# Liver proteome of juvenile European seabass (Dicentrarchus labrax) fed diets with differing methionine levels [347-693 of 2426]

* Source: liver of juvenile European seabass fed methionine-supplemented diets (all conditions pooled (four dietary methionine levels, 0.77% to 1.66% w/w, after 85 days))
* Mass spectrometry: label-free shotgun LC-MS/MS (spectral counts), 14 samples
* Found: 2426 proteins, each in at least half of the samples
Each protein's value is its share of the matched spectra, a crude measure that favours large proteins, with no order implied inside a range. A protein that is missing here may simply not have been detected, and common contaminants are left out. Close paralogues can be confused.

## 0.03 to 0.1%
id	accession	protein
A0A8C4DAL9	A0A8C4DAL9	Large ribosomal subunit protein uL13
A0A8C4DCM2	A0A8C4DCM2	RRM domain-containing protein
A0A8C4DEZ0	A0A8C4DEZ0	UDP-glucuronosyltransferase
A0A8C4DFI5	A0A8C4DFI5	Sorting nexin 5
A0A8C4DI77	A0A8C4DI77	Electron transfer flavoprotein subunit beta
A0A8C4DI87	A0A8C4DI87	Dehydrogenase/reductase SDR family member 6
A0A8C4DJ61	A0A8C4DJ61	Small ribosomal subunit protein eS21
A0A8C4DMJ4	A0A8C4DMJ4	40S ribosomal protein S15
A0A8C4DT09	A0A8C4DT09	Flotillin
A0A8C4DWB8	A0A8C4DWB8	Eukaryotic peptide chain release factor subunit 1
A0A8C4DXX1	A0A8C4DXX1	NIF3-like protein 1
A0A8C4DYI6	A0A8C4DYI6	Prohibitin
A0A8C4E4Z1	A0A8C4E4Z1	Large ribosomal subunit protein eL6
A0A8C4E5E9	A0A8C4E5E9	selenide, water dikinase
A0A8C4EGQ0	A0A8C4EGQ0	40S ribosomal protein S12
A0A8C4EH56	A0A8C4EH56	Eukaryotic translation initiation factor 4 gamma, 1a
A0A8C4EJD7	A0A8C4EJD7	Non-selective voltage-gated ion channel VDAC1
A0A8C4EK07	A0A8C4EK07	Calcium-transporting ATPase
A0A8C4EKL2	A0A8C4EKL2	Gephyrin
A0A8C4EM05	A0A8C4EM05	2-hydroxyacyl-CoA lyase 2
A0A8C4ERX5	A0A8C4ERX5	Mitochondrial carnitine/acylcarnitine carrier protein
A0A8C4ETN3	A0A8C4ETN3	Proliferation-associated 2G4, b
A0A8C4EUE6	A0A8C4EUE6	Cytochrome P450, family 2, subfamily N, polypeptide 13
A0A8C4EVQ0	A0A8C4EVQ0	Plectin
A0A8C4EW54	A0A8C4EW54	Xanthine dehydrogenase/oxidase
A0A8C4F0L8	A0A8C4F0L8	Eukaryotic translation initiation factor 5A
A0A8C4F3G2	A0A8C4F3G2	Mitochondrial import receptor subunit TOM70
A0A8C4F532	A0A8C4F532	Complement component C9
A0A8C4FCD9	A0A8C4FCD9	NADP-dependent oxidoreductase domain-containing protein
A0A8C4GDJ1	A0A8C4GDJ1	Small ribosomal subunit protein eS19
A0A8C4GJX6	A0A8C4GJX6	Actinin, alpha 1
A0A8C4GPJ8	A0A8C4GPJ8	Glutamine--tRNA ligase
A0A8C4GQZ3	A0A8C4GQZ3	omega-amidase
A0A8C4GTT2	A0A8C4GTT2	Peroxiredoxin-1
A0A8C4H3V2	A0A8C4H3V2	Small ribosomal subunit protein uS17
A0A8C4H9Z6	A0A8C4H9Z6	Tumor necrosis factor ligand superfamily member 10
A0A8C4HB12	A0A8C4HB12	N-acetyltaurine hydrolase
A0A8C4HCT3	A0A8C4HCT3	Acyl-CoA dehydrogenase family member 11
A0A8C4HD24	A0A8C4HD24	Aldehyde dehydrogenase 9 family, member A1b
A0A8C4HFY6	A0A8C4HFY6	PX domain-containing protein
A0A8C4HJV6	A0A8C4HJV6	Phosphatidylethanolamine binding protein 1
A0A8C4HPY6	A0A8C4HPY6	Cellular retinoic acid-binding protein 1
A0A8C4HTT1	A0A8C4HTT1	ATP-dependent helicase RENT1
A0A8C4HZ21	A0A8C4HZ21	F-actin-capping protein subunit alpha
A0A8C4HZ24	A0A8C4HZ24	Exportin-2
A0A8C4HZ83	A0A8C4HZ83	Small ribosomal subunit protein uS8
A0A8C4I617	A0A8C4I617	Malate dehydrogenase
A0A8C4IAM9	A0A8C4IAM9	S-(hydroxymethyl)glutathione dehydrogenase
A0A8C4IJN2	A0A8C4IJN2	Fibrinogen gamma chain
A0A8C4IK23	A0A8C4IK23	Protein transport protein Sec24C
A0A8C4IVS3	A0A8C4IVS3	Epidermal growth factor receptor pathway substrate 15
A0A8K2A5E9	A0A8K2A5E9	Peroxiredoxin-5
A0A8K2A5H0	A0A8K2A5H0	10 kDa heat shock protein, mitochondrial
A0A8P4FZC2	A0A8P4FZC2	Glucose-6-phosphate 1-dehydrogenase
A0A8P4G0H1	A0A8P4G0H1	Valine--tRNA ligase
A0A8P4G1M5	A0A8P4G1M5	Importin subunit alpha
A0A8P4G4A7	A0A8P4G4A7	Deoxyribose-phosphate aldolase
A0A8P4G4I5	A0A8P4G4I5	Large ribosomal subunit protein uL14
A0A8P4G957	A0A8P4G957	Signal transducer and activator of transcription
A0A8P4G9P6	A0A8P4G9P6	Aminopeptidase like 1
A0A8P4GCH1	A0A8P4GCH1	3-ketoacyl-CoA thiolase B, peroxisomal
A0A8P4GGV7	A0A8P4GGV7	NADH dehydrogenase [ubiquinone] iron-sulfur protein 3, mitochondrial
A0A8P4GI44	A0A8P4GI44	3-hydroxyacyl-CoA dehydrogenase type-2
A0A8P4GJB3	A0A8P4GJB3	Thymidine phosphorylase
A0A8P4K5A2	A0A8P4K5A2	trypsin
A0A8P4K635	A0A8P4K635	long-chain-fatty-acid--CoA ligase
A0A8P4KG84	A0A8P4KG84	cAMP-dependent protein kinase type I-alpha regulatory subunit
A0A8P4KK15	A0A8P4KK15	PDZ domain-containing protein
A0A8P4KN27	A0A8P4KN27	non-specific serine/threonine protein kinase
aacs	A0A8C4HZ94	Acetoacetyl-CoA synthetase
abcc2	A0A8P4K7F6	Canalicular multispecific organic anion transporter 1
abcd3a	A0A8C4HLH4	ATP-binding cassette sub-family D member 3
abce1	A0A8C4GGV0	ATP-binding cassette sub-family E member 1
ABHD10	E6ZIR2	Palmitoyl-protein thioesterase ABHD10, mitochondrial
acaa2	A0A8C4E4N7	Acetyl-CoA acyltransferase 2
acad9	A0A8C4E509	Complex I assembly factor ACAD9, mitochondrial
acadl	A0A8C4IX49	Long-chain specific acyl-CoA dehydrogenase, mitochondrial
aclyb	A0A8C4EIW4	ATP-citrate synthase
actb2	A0A8C4E8Y1	Beta-actin
actr1b	A0A8P4K144	Beta-centractin
adsl	A0A8P4KE20	Adenylosuccinate lyase
AGO2	A0A8C4ENB0	Protein argonaute-2
AK2	A0A8C4GWE1	Adenylate kinase 2, mitochondrial
aldh1l2	A0A8P4KPP6	formyltetrahydrofolate dehydrogenase
allc	A0A8C4F8D9	Allantoate amidinohydrolase
ampd2a	A0A8C4I0F2	AMP deaminase
ankfy1	A0A8C4E7S8	Ankyrin repeat and FYVE domain containing 1
anxa13	A0A8P4GHC2	Annexin
anxa1a	A0A8C4DW00	Annexin
anxa3b	A0A8C4DGW2	Annexin
aoc2	A0A8C4DNA7	Amine oxidase
ap1g1	A0A8C4HCM4	AP-1 complex subunit gamma
aprt	A0A8P4GEQ2	Adenine phosphoribosyltransferase
arcn1b	A0A8C4DWD4	Coatomer subunit delta
arf2b	A0A8P4G0C7	ADP-ribosylation factor
arf6a	A0A8P4GE55	ADP-ribosylation factor 6
armc3	A0A8C4NMI6	Methionine-R-sulfoxide reductase B2, mitochondrial
arpc2	A0A8C4FDQ0	Arp2/3 complex 34 kDa subunit
atp5f1c	A0A8C4IM61	ATP synthase subunit gamma
atp6v1ba	A0A8C4F1U3	Vacuolar proton pump subunit B
B5AXH0	B5AXH0	Fucose binding lectin
beta 1	A0A455ZB90	Proteasome subunit beta
beta 5	A0A455ZB22	Proteasome subunit beta
cars1	A0A8C4EUS7	Cysteine--tRNA ligase, cytoplasmic
cct4	A0A8C4GZ95	T-complex protein 1 subunit delta
cct6a	A0A8C4IQT0	T-complex protein 1 subunit zeta
cct8	A0A8C4F819	T-complex protein 1 subunit theta
CDK5RAP3	E6ZI22	CDK5 regulatory subunit-associated protein 3
CKB	A0A8C4EF99	creatine kinase
clint1a	A0A8C4DP94	Clathrin interactor 1a
CMBL	E6ZIK3	Carboxymethylenebutenolidase homolog
col6a1	A0A8P4GLQ6	VWFA domain-containing protein
cpt2	A0A8C4GJM7	Carnitine O-palmitoyltransferase 2, mitochondrial
cryl1	A0A8C4EZ84	Crystallin, lambda 1
CS	A0A172EAL9	Citrate synthase
ctsd	A0A8C4I4Q0	Cathepsin D
cyb5a	A0A8C4NQ54	Cytochrome b5
cyp1a	A0A8C4I822	Cytochrome P450 1A
dbt	A0A8C4DXP5	Dihydrolipoamide acetyltransferase component of pyruvate dehydrogenase complex
DDX19B	E6ZFF1	RNA helicase
ddx3xa	A0A8C4H6Q7	RNA helicase
decr2	A0A8C4GJ35	Peroxisomal 2,4-dienoyl-CoA reductase [(3E)-enoyl-CoA-producing]
dhdh.2	A0A8P4K8B3	Trans-1,2-dihydrobenzene-1,2-diol dehydrogenase
dlst	A0A8C4EJH4	Dihydrolipoyllysine-residue succinyltransferase component of 2-oxoglutarate dehydrogenase complex, mitochondrial
dnm1l	A0A8C4IMG3	Dynamin-1-like protein
dnm2a	A0A8C4EHB9	Dynamin-2
dnpep	A0A8C4I9X2	Aspartyl aminopeptidase
dysf	A0A8C4H4J8	Dysferlin, limb girdle muscular dystrophy 2B (autosomal recessive)
E3	E6ZFH2	Type II keratin E3
eftud2	A0A8C4NSU7	116 kDa U5 small nuclear ribonucleoprotein component
ehd1a	A0A8C4GNZ1	EH domain-containing protein 1
ehd3	A0A8C4EAS1	EH-domain containing 3
eif2s3	A0A8C4E795	protein-synthesizing GTPase
EIF3D	A0A8P4KGR0	Eukaryotic translation initiation factor 3 subunit D
EIF3E	A0A8P4JV12	Eukaryotic translation initiation factor 3 subunit E
EIF3H	A0A8C4I728	Eukaryotic translation initiation factor 3 subunit H
EIF3M	A0A8P4KPK7	Eukaryotic translation initiation factor 3 subunit M
eif4a2	A0A8C4DEE6	RNA helicase
eif4a3	A0A8C4HTY4	RNA helicase
EIF4BB	E6ZFG9	Eukaryotic translation initiation factor 4B
eif5	A0A8C4DTQ0	Eukaryotic translation initiation factor 5
eno1a	A0A8C4I1K9	phosphopyruvate hydratase
ephx5	A0A8C4D8I4	Epoxide hydrolase
erlin1	A0A8C4DJ37	Erlin-1
esd	A0A8P4K8E5	S-formylglutathione hydrolase
ethe1	A0A8P4GEF2	Persulfide dioxygenase ETHE1, mitochondrial
ezra	A0A8C4NRF9	Ezrin a
fam120c	A0A8P4GN28	Constitutive coactivator of PPAR-gamma-like protein 2
farsb	A0A8C4H412	Elongation factor 1-beta
fdft1	A0A8C4F7X0	Squalene synthase
fdps	A0A8C4EZ64	Farnesyl pyrophosphate synthase
fermt2	A0A8C4EDD3	PH domain-containing protein
fgb	A0A8C4DSN1	Fibrinogen beta chain
gca	A0A8P4KTW0	Grancalcin
gcat	A0A8P4GJ67	2-amino-3-ketobutyrate coenzyme A ligase, mitochondrial
gch1	A0A8P4KT76	GTP cyclohydrolase 1
ggcx	A0A8C4GZB5	Vitamin K-dependent gamma-carboxylase
gmppb	A0A8C4GGE3	mannose-1-phosphate guanylyltransferase
gnb1b	A0A8C4D7T8	Guanine nucleotide binding protein (G protein), beta polypeptide 1b
gne	A0A8C4E0Z5	Bifunctional UDP-N-acetylglucosamine 2-epimerase/N-acetylmannosamine kinase
gsna	A0A8C4GNV4	Gelsolin
hao1	A0A8C4EIC0	(S)-2-hydroxy-acid oxidase
hars	A0A8C4DQP7	histidine--tRNA ligase
hexb	A0A8P4KP05	Beta-hexosaminidase
hip1	A0A8C4DZM6	Huntingtin-interacting protein 1-related protein
hmgcs1	A0A8P4K822	Hydroxymethylglutaryl-CoA synthase
hnrnpm	A0A8C4EA80	RRM domain-containing protein
hoga1	A0A8C4DU53	4-hydroxy-2-oxoglutarate aldolase, mitochondrial
hpgd	A0A8C4F9E4	15-hydroxyprostaglandin dehydrogenase
hprt1	A0A8P4K156	Hypoxanthine phosphoribosyltransferase
hsd3b7	A0A8C4ES60	Hydroxy-delta-5-steroid dehydrogenase, 3 beta- and steroid delta-isomerase
hsp90aa1.2	A0A8C4DEJ3	Heat shock protein 90, alpha (cytosolic), class A member 1, tandem duplicate 2
hspa8b	A0A8C4H2L7	Heat shock protein family A (Hsp70) member 8b
hyi	A0A8P4GHF6	Putative hydroxypyruvate isomerase
iars2	A0A8C4GS66	Isoleucine--tRNA ligase, mitochondrial
ICAL	E6ZG10	Calpastatin
KAT	E6ZIT9	Thiosulfate sulfurtransferase KAT
kpnb3	A0A8C4IUE8	Importin-5
KYNU	A0A8C4ECR1	Kynureninase
lap3	A0A8P4GE50	Cytosol aminopeptidase
larp1	A0A8C4F0T7	HTH La-type RNA-binding domain-containing protein
ldhba	A0A8C4EDN5	L-lactate dehydrogenase
lipf	A0A8P4GRT7	Lipase
lmnb1	A0A8P4JWV4	Lamin B1
lmnb2	A0A8C4HKN0	Lamin B2
LOC127350220	A0A8C4EIU4	Large ribosomal subunit protein uL18
LOC127351116	A0A8P4KPN2	Phenazine biosynthesis like protein domain containing
LOC127351141	A0A8C4I413	Proteasome subunit alpha type
LOC127351551	A0A8C4DQ07	Saccharopine dehydrogenase-like oxidoreductase
LOC127354389	A0A8C4HN87	Complement C3
LOC127354399	A0A8P4G6U5	Tubulin beta chain
LOC127355169	A0A8P4FWH2	H3 clustered histone 4
LOC127355490	A0A8P4G9N1	Actin-related protein 2
LOC127355820	A0A8C4HP86	Ferritin
LOC127355965	A0A8C4NQ09	Glutaryl-CoA dehydrogenase, mitochondrial
LOC127356503	A0A8P4KM20	Medium-chain acyl-CoA ligase ACSF2, mitochondrial
LOC127357134	A0A1L6V015	Hemoglobin, beta embryonic 1.3
LOC127357946	A0A8C4DVD7	RRM domain-containing protein
LOC127358667	A0A8C4EG40	Plexin b2a, tandem duplicate 1
LOC127358961	A0A8P4K6V0	Thioredoxin reductase 1, cytoplasmic
LOC127359285	A0A8C4I1R2	NADH-cytochrome b5 reductase
LOC127363436	A0A8C4DPI0	Histone H2A
LOC127363465	A0A8P4KI06	Flotillin
LOC127364314	A0A8C4E4C8	14-3-3 protein epsilon
LOC127366403	A0A8P4G6V3	14-3-3 domain-containing protein
LOC127366841	A0A8C4DIA0	Glutathione S-transferase kappa
LOC127366938	A0A8C4IWR0	Transcription factor BTF3
LOC127367327	A0A8C4EMZ1	Lamin A/C
LOC127367653	A0A8P4KP60	Hydroxysteroid dehydrogenase-like protein 2
LOC127367859	A0A8C4EB76	Soluble scavenger receptor cysteine-rich domain-containing protein SSC5D
LOC127367917	A0A8C4HU88	Cholesterol 24-hydroxylase
LOC127369371	A0A8P4K5E8	J domain-containing protein
LOC127370461	A0A8C4F2D3	Lysosome membrane protein 2
LOC127371272	A0A8C4FFE8	Guanine nucleotide-binding protein G(i) subunit alpha-2
LOC127371790	A0A8P4GA38	S-adenosyl-L-homocysteine hydrolase NAD binding domain-containing protein
LOC127372140	A0A8P4FYR1	Protein transport protein SEC61 subunit alpha
LOC127372260	A0A8C4H7H0	pancreatic elastase
LOC127372346	A0A8P4KPX1	Inter-alpha-trypsin inhibitor heavy chain 3b, tandem duplicate 1
LOC127373149	A0A1L6V011	Hemoglobin beta embryonic-2
LOC127373150	A0A8P4GK75	Hemoglobin, alpha embryonic 5
LOC127374452	A0A8C4HEM5	Filamin C, gamma b (actin binding protein 280)
LOC127374617	A0A8P4KFT0	GOLD domain-containing protein
LOC127378402	A0A8C4F0T9	Ribose-phosphate pyrophosphokinase 2
LOC127378892	A0A8C4ILA5	FERM domain-containing protein
LOC127379171	A0A8C4ECZ2	Oxysterol-binding protein
LOC127379235	A0A8C4HU08	Histone H2A
lrrc59	A0A8P4G9U0	Leucine-rich repeat-containing protein 59
lss	A0A8C4I6W1	Terpene cyclase/mutase family member
mao	A0A8C4HZF0	Amine oxidase
mars1	A0A8C4E8Q1	Methionine--tRNA ligase, cytoplasmic
mcts1	A0A8P4GFI6	Malignant T-cell-amplified sequence
me1	A0A8C4EJT9	Malic enzyme
mif	E1UJ68	Macrophage migration inhibitory factor
mmut	A0A8C4I3N6	Methylmalonyl-CoA mutase, mitochondrial
mogs	A0A8C4EEN3	Mannosyl-oligosaccharide glucosidase
mst1	A0A8P4K5J9	Macrophage stimulating 1
mvda	A0A8P4KAE7	Diphosphomevalonate decarboxylase
myg1	A0A8C4F4U6	Uncharacterized protein
myo1b	A0A8C4HEV1	Unconventional myosin-Ib
NAAA	E6ZFN9	N-acylethanolamine-hydrolyzing acid amidase
naca	A0A8P4KR15	NAC-A/B domain-containing protein
nap1l1	A0A8C4DS60	Nucleosome assembly protein 1-like 1
ncl	A0A8P4GGM6	Nucleolin
ndrg1a	A0A8C4I191	N-myc downstream regulated 1a
ndufs2	A0A8C4IM07	NADH dehydrogenase [ubiquinone] iron-sulfur protein 2, mitochondrial
nop56	A0A8C4IQB0	Nucleolar protein 56
nop58	A0A8C4H7H3	Nucleolar protein 58
NSF	E6ZI08	Vesicle-fusing ATPase
nt5c2b	A0A8C4IGP8	5'-nucleotidase, cytosolic IIb
OGDH	A0A8P4FZA4	2-oxoglutarate dehydrogenase complex component E1
pacsin2	A0A8C4ISG3	Protein kinase C and casein kinase substrate in neurons 2
PCBP2	E6ZF98	PolyrC-binding protein 2
pdcd6ip	A0A8P4KID1	Programmed cell death 6-interacting protein
pdha1a	A0A8C4E3L1	Pyruvate dehydrogenase E1 component subunit alpha
pipox	A0A8C4E2U3	Peroxisomal sarcosine oxidase
pkma	A0A8C4EPV1	Pyruvate kinase
PLA2G12B	A0A172EAM2	Group XIIB secretory phospholipase A2-like protein
plecb	A0A8C4DZ82	Plectin b
PPM1B	E6ZHQ2	Protein phosphatase 1B
PPP1CC	E6ZH57	Serine/threonine-protein phosphatase
ppp6r2a	A0A8P4KSE6	Protein phosphatase 6 regulatory subunit 2
prdx4	A0A8C4DX98	thioredoxin-dependent peroxiredoxin
prep	A0A8C4HGG4	Prolyl endopeptidase
PRHOXNB	E6ZIS3	2-oxo-4-hydroxy-4-carboxy-5-ureidoimidazoline decarboxylase
prkcaa	A0A8C4HHG7	Protein kinase C
prpf8	A0A8C4GJJ1	Pre-mRNA-processing-splicing factor 8
psma1	A0A8C4F3R5	Proteasome subunit alpha type
psma2a	A0A8C4DM83	Proteasome subunit alpha type-2
psma5	A0A8P4KFC5	Proteasome subunit alpha type
psma8	A0A8P4KKV2	Proteasome subunit alpha type
psmb3	A0A8C4F1V1	Proteasome subunit beta
PSMC1	A0A8P4GJ19	26S proteasome regulatory subunit 4
psmc3	A0A8P4KCU6	AAA+ ATPase domain-containing protein
PSMC5	E6ZH84	26S proteasome regulatory subunit 8
psmc6	A0A8C4NTF4	26S proteasome regulatory subunit 10B
PSMD11	E6ZI09	26S proteasome non-ATPase regulatory subunit 11
psmd12	A0A8C4HCX3	26S proteasome non-ATPase regulatory subunit 12
psmd13	A0A8C4I254	26S proteasome non-ATPase regulatory subunit 13
psmd3	A0A8P4GKF3	26S proteasome non-ATPase regulatory subunit 3
psmd8	A0A8P4KF34	26S proteasome non-ATPase regulatory subunit 8
psme1	A0A8C4DS45	Proteasome activator complex subunit 1
RAB18	E6ZI64	small monomeric GTPase
rab1ba	A0A8P4KQV5	ZRAB1B, member RAS oncogene family a
rab2a	A0A8C4DLQ6	RAB2A, member RAS oncogene family
rab5ab	A0A8C4E5E3	small monomeric GTPase
ran	A0A8C4GWR3	GTP-binding nuclear protein Ran
RAP1B	E6ZF63	Ras-related protein Rap-1b
rdh1	A0A8C4IL34	Retinol dehydrogenase 1
retsat.2	A0A8C4HDT6	All-trans-retinol 13,14-reductase
rhoab	A0A8C4DR02	Ras homolog family, member Ab
rpl10	A0A8C4I092	60S ribosomal protein L10
rpl12	A0A8C4I484	Large ribosomal subunit protein uL11
rpl15	A0A8C4F6C4	Ribosomal protein L15
rpl17	A0A8C4NYT0	Large ribosomal subunit protein uL22
rpl19	A0A8C4HKD7	Ribosomal protein L19
rpl21	A0A8C4DNT6	Large ribosomal subunit protein eL21
rpl27	A0A8C4I127	60S ribosomal protein L27
rpl8	A0A8C4EQM8	Large ribosomal subunit protein uL2
RPS10	E6ZEX1	40S ribosomal protein S10
rps16	A0A8C4I373	Small ribosomal subunit protein uS9
RPS20	E6ZI93	Small ribosomal subunit protein uS10
rps27a	A0A8C4H2N0	Ubiquitin-ribosomal protein eS31 fusion protein
rps6	A0A8C4DFK0	40S ribosomal protein S6
rps7	A0A8P4GIZ6	40S ribosomal protein S7
RTCB	A0A8P4K0Z3	RNA-splicing ligase RtcB homolog
sar1b	A0A8P4GLV9	small monomeric GTPase
scp2b	A0A8C4E3E0	Sterol carrier protein 2b
sdhb	A0A8C4EEV7	Succinate dehydrogenase [ubiquinone] iron-sulfur subunit, mitochondrial
sec23b	A0A8C4IAY9	Protein transport protein SEC23
sec23ip	A0A8C4E8B8	SEC23 interacting protein
sec24a	A0A8C4GNT7	SEC24 homolog A, COPII coat complex component
sec24d	A0A8C4I6M0	SEC24 homolog D, COPII coat complex component
sec31a	A0A8C4HUC2	Protein transport protein Sec31A
septin6	A0A8C4H130	Septin
si:ch211-200p22.4	A0A8C4GE33	Phosphatidylinositol-binding clathrin assembly protein
slc25a10b	A0A8P4GS38	Mitochondrial dicarboxylate carrier
slc25a11	A0A8P4K1L3	Mitochondrial 2-oxoglutarate/malate carrier protein
slc25a1b	A0A8P4GNK8	Uncharacterized protein
slc25a22a	A0A8P4G680	Mitochondrial glutamate carrier 1
slc25a3a	A0A8C4EJT0	Solute carrier family 25 member 3
sod2	A0A8C4HIM3	Superoxide dismutase
srp54	A0A8C4NPV1	Signal recognition particle 54 kDa protein
srp72	A0A8C4EPP8	Signal recognition particle subunit SRP72
ssb	A0A8C4IQ95	Small RNA binding exonuclease protection factor La
stip1	A0A8C4I188	Stress-induced-phosphoprotein 1
stoml3b	A0A8C4H4Y3	Stomatin (EPB72)-like 3b
stt3a	A0A8C4GNU8	Dolichyl-diphosphooligosaccharide--protein glycosyltransferase subunit STT3A
suox	A0A8C4EDH6	Sulfite oxidase
tdh	A0A8P4K1G0	L-threonine 3-dehydrogenase, mitochondrial
TGM2	E6ZFH4	protein-glutamine gamma-glutamyltransferase
tkfc	A0A8P4K830	Triokinase/FMN cyclase
tln2a	A0A8C4IQ23	Talin 2a
TPM4	A0A8C4EUW3	Tropomyosin alpha-1 chain
tpp2	A0A8C4GJ14	Tripeptidyl-peptidase 2
tufm	A0A8P4GFF2	Elongation factor Tu
txndc5	A0A8C4GKD9	protein disulfide-isomerase
txnl1	A0A8C4DQ79	Thioredoxin-like protein 1
ube2l3b	A0A8P4GB91	E2 ubiquitin-conjugating enzyme
ucp1	A0A8C4F8S6	Dicarboxylate carrier UCP2
uqcrc2b	A0A8C4GX92	Ubiquinol-cytochrome c reductase core protein 2b
uso1	A0A8C4F3K7	General vesicular transport factor p115
usp7	A0A8C4DH30	Ubiquitin carboxyl-terminal hydrolase 7
utrn	A0A8C4ESG3	Utrophin
wars1	A0A8C4DBT9	Tryptophan--tRNA ligase, cytoplasmic
zgc:101540	A0A8C4EJM4	long-chain-fatty-acid--CoA ligase
zgc:152830	A0A8C4IL49	Zgc:152830
zgc:153867	A0A8C4GUV8	EF-hand domain-containing protein